# Macaca mulatta EGK_19911 (Retinol-binding protein 4)

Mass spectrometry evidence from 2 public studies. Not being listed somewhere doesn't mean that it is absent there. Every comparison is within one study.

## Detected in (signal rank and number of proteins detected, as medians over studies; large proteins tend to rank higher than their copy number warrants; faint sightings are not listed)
- pituitary gland	no. 170 of 7200 (1 study)
- aqueous humor	no. 70 of 170 (1 study)
- kidney	no. 440 of 5900 (1 study)
- liver	no. 440 of 4900 (1 study)
- femoral vein	no. 790 of 3300 (1 study)
- skin of back	no. 1000 of 5300 (1 study)
- aortic arch	no. 1100 of 4800 (1 study)
- femoral artery	no. 980 of 3500 (1 study)
- uterus	no. 1300 of 4800 (1 study)
- lung	no. 1800 of 6200 (1 study)
- cecum	no. 2200 of 6500 (1 study)
- ovary	no. 1900 of 4400 (1 study)
- stomach	no. 2300 of 6600 (1 study)
- adrenal gland	no. 2800 of 7100 (1 study)
- thymus	no. 3000 of 6800 (1 study)
- facial skin	no. 2200 of 3400 (1 study)
- duodenum	no. 3400 of 5900 (1 study)
- pancreas	no. 3600 of 5300 (1 study)
- spleen	no. 4000 of 6400 (1 study)